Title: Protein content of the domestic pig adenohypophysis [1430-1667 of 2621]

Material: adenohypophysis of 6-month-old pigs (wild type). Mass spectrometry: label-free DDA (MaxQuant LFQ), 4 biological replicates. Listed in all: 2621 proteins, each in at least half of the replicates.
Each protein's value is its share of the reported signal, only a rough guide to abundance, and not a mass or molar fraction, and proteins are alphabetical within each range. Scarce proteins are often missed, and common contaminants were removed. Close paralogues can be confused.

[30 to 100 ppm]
id	protein_name
APOC3	Apolipoprotein C-III
APP	Amyloid-beta precursor protein
ARL6IP5	PRA1 family protein 3
CD9	CD9 antigen
CNPY3	Protein canopy homolog 3
DCTN3	Dynactin subunit 3
DHRS4	Dehydrogenase/reductase SDR family member 4
DNASE2	Deoxyribonuclease-2-alpha
EPHX2	Bifunctional epoxide hydrolase 2
GLRX	Glutaredoxin-1
GUSB	Beta-glucuronidase
NP_001090953	cytochrome c oxidase subunit 7A2, mitochondrial
NP_001090965	cystatin-B
NP_001092055	AP-3 complex subunit beta-1
NP_001098761	leucyl-cystinyl aminopeptidase
NP_001103645	breast carcinoma-amplified sequence 1
NP_001104726	serpin B9
NP_001124208	bifunctional purine biosynthesis protein PURH
NP_001131106	vacuolar protein sorting-associated protein 26B
NP_001131108	adapter molecule crk
NP_001136140	H/ACA ribonucleoprotein complex subunit 4
NP_001137188	dual specificity mitogen-activated protein kinase kinase 1
NP_001138314	NADH dehydrogenase
NP_001153565	protein arginine N-methyltransferase 5
NP_001155225	phosphoenolpyruvate carboxykinase
NP_001157273	insulin-like growth factor-binding protein 7 precursor
NP_001157475	coagulation factor IX
NP_001160145	phosphatidate cytidylyltransferase 2
NP_001171396	alpha-galactosidase A
NP_001172063	actin-related protein 2/3 complex subunit 5-like protein
NP_001172107	NADH dehydrogenase
NP_001177118	tricarboxylate transport protein, mitochondrial
NP_001177141	DDRGK domain-containing protein 1
NP_001177145	diablo homolog, mitochondrial
NP_001177148	pterin-4-alpha-carbinolamine dehydratase
NP_001177219	microtubule-associated proteins 1A/1B light chain 3B
NP_001182495	serine/arginine-rich splicing factor 9
NP_001193308	lipase maturation factor 2
NP_001230371	syntaxin-12
NP_001230477	polyadenylate-binding protein 2
NP_001230502	protein FAM162A
NP_001230566	protein-glutamate O-methyltransferase
NP_001230609	transcription elongation factor A protein 1
NP_001230827	WD40 repeat-containing protein SMU1
NP_001230874	heat shock protein 75 kDa, mitochondrial
NP_001231079	transgelin
NP_001231081	nuclear pore complex protein Nup93
NP_001231089	dehydrogenase/reductase SDR family member 7
NP_001231091	sorbitol dehydrogenase
NP_001231183	ras-related protein Rab-5C
NP_001231184	lysosome-associated membrane glycoprotein 2 isoform 1 precursor
NP_001231187	NADP-dependent malic enzyme, mitochondrial
NP_001231485	aminoacyl tRNA synthase complex-interacting multifunctional protein 2 isoform 1
NP_001231575	NADH dehydrogenase
NP_001231672	NADH dehydrogenase
NP_001231673	charged multivesicular body protein 5
NP_001231871	replication protein A 32 kDa subunit
NP_001278854	proliferating cell nuclear antigen
NP_001302508	beta-1,4-glucuronyltransferase 1
NP_001302677	mitochondrial import receptor subunit TOM40 homolog
OXSR1	Serine/threonine-protein kinase OSR1
SAR1B	Small COPII coat GTPase SAR1B
XP_001924412	NEDD8-activating enzyme E1 catalytic subunit isoform X1
XP_001925353	histone deacetylase 2
XP_001926720	squamous cell carcinoma antigen recognized by T-cells 3 isoform X2
XP_001927037	WD repeat-containing protein 61 isoform X1
XP_001927367	N(4)-(Beta-N-acetylglucosaminyl)-L-asparaginase
XP_001928049	GMP reductase 2 isoform X1
XP_001928558	TIP41-like protein isoform X1
XP_001928597	heme-binding protein 2 isoform X2
XP_001928883	density-regulated protein
XP_001928970	nucleolysin TIAR isoform X2
XP_001929185	eukaryotic translation initiation factor 2 subunit 2
XP_001929313	cytosolic purine 5-nucleotidase
XP_001929601	heparin cofactor 2
XP_001929679	transport and Golgi organization protein 2 homolog isoform X2
XP_003121581	eukaryotic translation initiation factor 3 subunit J
XP_003121747	vacuolar protein sorting-associated protein 4B
XP_003122620	multifunctional methyltransferase subunit TRM112-like protein
XP_003122952	protein lin-7 homolog C
XP_003123072	U6 snRNA-associated Sm-like protein LSm7
XP_003123394	methylthioribose-1-phosphate isomerase
XP_003125227	protein phosphatase 1B
XP_003126759	methionine aminopeptidase 2 isoform X1
XP_003126974	enhancer of mRNA-decapping protein 4
XP_003128047	protein mago nashi homolog
XP_003129789	dipeptidyl peptidase 1 isoform X1
XP_003130201	BET1 homolog
XP_003130590	pyrroline-5-carboxylate reductase 2 isoform X1
XP_003131408	dual specificity protein phosphatase 3
XP_003131925	thioredoxin domain-containing protein 17
XP_003132593	actin-like protein 6A isoform X1
XP_003133042	crk-like protein
XP_003133677	ribulose-phosphate 3-epimerase isoform X3
XP_003133809	COP9 signalosome complex subunit 8
XP_003134215	NADH dehydrogenase
XP_003353912	FACT complex subunit SSRP1 isoform X2
XP_003354322	DNA repair protein RAD50
XP_003356657	protein CutA isoform X2
XP_003356696	fumarylacetoacetase
XP_003357755	UPF0553 protein C9orf64 homolog isoform X2
XP_003357800	ras-related protein Rab-18 isoform X1
XP_003358980	protein SON isoform X2
XP_003359288	adenosine kinase isoform X1
XP_003359413	gamma-adducin isoform X2
XP_003359916	secreted frizzled-related protein 1
XP_003481247	CB1 cannabinoid receptor-interacting protein 1
XP_003483030	eukaryotic translation initiation factor 1
XP_003483624	dihydropyrimidinase-related protein 4
XP_003483683	glutathione reductase, mitochondrial
XP_005652418	dnaJ homolog subfamily B member 11 isoform X1
XP_005652679	synaptotagmin-1
XP_005652964	acetolactate synthase-like protein isoform X2
XP_005652984	peptidyl-prolyl cis-trans isomerase FKBP8 isoform X2
XP_005653209	GTPase KRas isoform X2
XP_005654217	UBX domain-containing protein 4 isoform X1
XP_005655354	60S ribosomal protein L8
XP_005655974	persulfide dioxygenase ETHE1, mitochondrial
XP_005656359	signal recognition particle 54 kDa protein
XP_005656654	integrin-linked protein kinase isoform X2
XP_005656819	acyl carrier protein, mitochondrial isoform X1
XP_005657025	retinoid-inducible serine carboxypeptidase
XP_005657028	E3 ubiquitin/ISG15 ligase TRIM25
XP_005657914	armadillo repeat-containing X-linked protein 3
XP_005659919	60S ribosomal protein L4
XP_005660722	kinesin light chain 2 isoform X2
XP_005661108	eukaryotic translation initiation factor 3 subunit M
XP_005663231	nitrilase homolog 1 isoform X3
XP_005663495	protein S100-A10 isoform X1
XP_005663643	guanine nucleotide-binding protein G(k) subunit alpha isoform X1
XP_005665276	trafficking protein particle complex subunit 3
XP_005669190	myb-binding protein 1A isoform X2
XP_005674027	centrin-2
XP_013833699	ras-related protein Rab-2B isoform X1
XP_013834519	importin-7 isoform X1
XP_013838851	gamma-synuclein isoform X1
XP_013839399	rab3 GTPase-activating protein catalytic subunit
XP_013840613	inosine triphosphate pyrophosphatase isoform X2
XP_013841770	stomatin-like protein 2, mitochondrial
XP_013843168	syntaxin-1B isoform X2
XP_013843292	RNA-binding protein with serine-rich domain 1 isoform X1
XP_013843303	N-acetylglucosamine-6-phosphate deacetylase isoform X3
XP_013843662	kininogen-1 isoform X1
XP_013844693	tryptophan--tRNA ligase, cytoplasmic
XP_013851127	heme oxygenase 2 isoform X2
XP_013852092	regulator of microtubule dynamics protein 1 isoform X5
XP_013852265	microsomal glutathione S-transferase 3 isoform X1
XP_013853074	partner of Y14 and mago isoform X2
XP_013854647	polyadenylate-binding protein 4 isoform X11
XP_020918532	cell adhesion molecule 1
XP_020918918	neurofascin isoform X29
XP_020918981	C4b-binding protein alpha chain isoform X2
XP_020919153	guanine nucleotide-binding protein G(i) subunit alpha-1
XP_020920146	serine/threonine-protein kinase Nek7 isoform X1
XP_020920295	Golgi membrane protein 1 isoform X2
XP_020920569	threonine synthase-like 1
XP_020920809	phosphoserine aminotransferase
XP_020921390	BTB/POZ domain-containing protein KCTD12
XP_020921548	tripeptidyl-peptidase 2 isoform X7
XP_020921836	RNA-binding protein Musashi homolog 2 isoform X11
XP_020921945	centromere protein V isoform X1
XP_020921959	nuclear cap-binding protein subunit 1
XP_020922048	COP9 signalosome complex subunit 1 isoform X1
XP_020922431	coiled-coil domain-containing protein 47
XP_020922642	polymerase I and transcript release factor
XP_020923155	flotillin-2 isoform X1
XP_020923404	complement component 1 Q subcomponent-binding protein, mitochondrial
XP_020923635	phosphoribosyl pyrophosphate synthase-associated protein 2 isoform X2
XP_020923940	erythrocyte band 7 integral membrane protein
XP_020924081	U6 snRNA-associated Sm-like protein LSm3 isoform X1
XP_020924389	tyrosine-protein phosphatase non-receptor type 23 isoform X4
XP_020925767	disks large homolog 1 isoform X11
XP_020926604	trifunctional purine biosynthetic protein adenosine-3
XP_020926912	uridine 5-monophosphate synthase
XP_020927212	beta-galactosidase
XP_020928162	cell division cycle and apoptosis regulator protein 1 isoform X4
XP_020928244	protein transport protein Sec24C isoform X2
XP_020929231	exportin-7 isoform X3
XP_020930071	ras-related protein Rab-4A isoform X1
XP_020931922	3-hydroxyisobutyryl-CoA hydrolase, mitochondrial isoform X1
XP_020932178	tubulin polymerization-promoting protein isoform X1
XP_020932184	methionine adenosyltransferase 2 subunit beta isoform X1
XP_020933628	proto-oncogene tyrosine-protein kinase Src isoform X1
XP_020933989	sorting nexin-5 isoform X1
XP_020934112	acylglycerol kinase, mitochondrial isoform X1
XP_020934727	NAC-alpha domain-containing protein 1 isoform X2
XP_020935134	apoptosis-inducing factor 1, mitochondrial isoform X1
XP_020935312	spermine synthase
XP_020935353	inositol polyphosphate 5-phosphatase OCRL-1 isoform X1
XP_020935490	ubiquilin-2
XP_020936079	WD repeat-containing protein 44 isoform X1
XP_020936794	protein transport protein Sec16A isoform X6
XP_020936886	neural proliferation differentiation and control protein 1 isoform X2
XP_020937378	methyltransferase-like protein 7A
XP_020937608	lamina-associated polypeptide 2, isoforms beta/gamma isoform X3
XP_020937678	182 kDa tankyrase-1-binding protein
XP_020938559	2-oxoisovalerate dehydrogenase subunit beta, mitochondrial isoform X1
XP_020938912	oxidoreductase HTATIP2 isoform X2
XP_020938974	ubiquitin carboxyl-terminal hydrolase 47 isoform X2
XP_020938978	eukaryotic translation initiation factor 4 gamma 2, partial
XP_020939001	guanylate kinase isoform X3
XP_020939442	eukaryotic translation initiation factor 3 subunit G
XP_020939676	ran-binding protein 3 isoform X13
XP_020940401	long-chain-fatty-acid--CoA ligase 6 isoform X3
XP_020940437	pterin-4-alpha-carbinolamine dehydratase 2
XP_020941233	actin-related protein 2/3 complex subunit 1B isoform X1
XP_020942490	hydroxyacylglutathione hydrolase, mitochondrial isoform X8
XP_020942919	beta-centractin
XP_020942934	vacuolar protein sorting-associated protein VTA1 homolog isoform X1
XP_020942956	macrophage-capping protein
XP_020943216	multiple coagulation factor deficiency protein 2 isoform X2
XP_020943267	heterogeneous nuclear ribonucleoprotein L-like isoform X3
XP_020943678	mitogen-activated protein kinase 3
XP_020943695	bolA-like protein 2
XP_020944217	ethylmalonyl-CoA decarboxylase isoform X1
XP_020944640	beta-1-syntrophin
XP_020944679	ER membrane protein complex subunit 2 isoform X5
XP_020945028	acyl-protein thioesterase 1
XP_020945194	ubiquitin-fold modifier-conjugating enzyme 1
XP_020945233	peroxisomal biogenesis factor 19 isoform X2
XP_020946209	collagen alpha-1(XIV) chain isoform X4
XP_020946564	cleavage and polyadenylation specificity factor subunit 6 isoform X4
XP_020947062	sorting and assembly machinery component 50 homolog isoform X1
XP_020947628	nuclear pore complex protein Nup107 isoform X1
XP_020949269	delta(3,5)-Delta(2,4)-dienoyl-CoA isomerase, mitochondrial isoform X2
XP_020950024	vacuolar protein sorting-associated protein 13C isoform X2
XP_020950538	40S ribosomal protein S9
XP_020950955	calsyntenin-1 isoform X4
XP_020951089	protein RCC2
XP_020951123	E3 ubiquitin-protein ligase UBR4
XP_020951690	tubulin beta-6 chain
XP_020953292	heterochromatin protein 1-binding protein 3 isoform X1
XP_020954001	protein delta homolog 1 isoform X1
XP_020954738	neuroplastin isoform X2
XP_020954903	apoptotic chromatin condensation inducer in the nucleus isoform X5
XP_020955288	golgin subfamily A member 5
XP_020955891	protein DEK
XP_020957193	U6 snRNA-associated Sm-like protein LSm6 isoform X2